## VPS18, VPS18 core subunit of CORVET and HOPS complexes in Chlorocebus sabaeus

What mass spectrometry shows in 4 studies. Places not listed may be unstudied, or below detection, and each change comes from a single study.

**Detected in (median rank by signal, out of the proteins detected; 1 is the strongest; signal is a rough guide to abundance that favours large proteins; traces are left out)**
- Vero E6 cells (Chlorocebus sabaeus with Severe acute respiratory syndrome coronavirus 2); no. 3000 of 4400 (3 studies, 2600 to 3900)
- Vero E6 cells; no. 4100 of 6100 (1 study)
- COS-7 cells; no. 4700 of 7900 (1 study)